# CTSL (Procathepsin L), Gallus gallus

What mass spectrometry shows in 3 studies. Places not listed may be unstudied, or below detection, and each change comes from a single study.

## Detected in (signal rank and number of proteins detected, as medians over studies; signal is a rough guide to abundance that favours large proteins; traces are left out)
  midbrain | no. 940 of 5800 (1 study)
  bursa of Fabricius (Gallus gallus with Reticuloendotheliosis virus) | no. 2500 of 5600 (1 study)
  brain | no. 2800 of 6300 (1 study)